RHTO_03834 – Uncharacterized protein in Rhodotorula toruloides

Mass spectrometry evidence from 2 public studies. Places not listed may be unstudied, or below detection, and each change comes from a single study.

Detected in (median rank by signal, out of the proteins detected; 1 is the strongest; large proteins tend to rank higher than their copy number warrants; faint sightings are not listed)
cultured cells	no. 1400 of 2600 (2 studies, 1200 to 1600)

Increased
Rhodotorula toruloides cells grown on xylose in batch bioreactors | 120 h stationary phase vs 48 h exponential phase | 4.3-fold (n=3)
Rhodotorula toruloides cells grown on xylose in batch bioreactors | 168 h late stationary phase vs 48 h exponential phase | 3.9-fold (n=3)